**Prtg, Protogenin, Mus musculus**

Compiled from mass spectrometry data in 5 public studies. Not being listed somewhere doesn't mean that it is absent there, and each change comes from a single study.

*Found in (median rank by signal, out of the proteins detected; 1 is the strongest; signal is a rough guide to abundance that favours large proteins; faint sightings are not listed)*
  amniotic fluid — #350 of 530 (1 study)
  neural stem cells — #1600 of 3100 (1 study)
  head — #2200 of 5800 (1 study)
  embryo — #2200 of 5700 (1 study)
  retinal progenitor cells — #2600 of 4700 (1 study)

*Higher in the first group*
  mouse embryonic stem cells (E14TG2a) differentiated towards epiblast-like cells; 72 h of epiblast-like cell induction vs untreated: quantified only in 72 h (n=4)
  mouse embryonic stem cell-derived gastruloids; 72 h vs 0 h: quantified only in 72 h (n=3)
  mouse embryonic stem cell-derived gastruloids; 96 h vs 0 h: quantified only in 96 h (n=3)
  mouse embryonic stem cell-derived gastruloids; 120 h vs 0 h: quantified only in 120 h (n=3)

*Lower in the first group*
  neural stem cells differentiated in culture from mouse E14 embryonic stem cells; Mettl9 knockout vs wild type: 1.8-fold (n=3)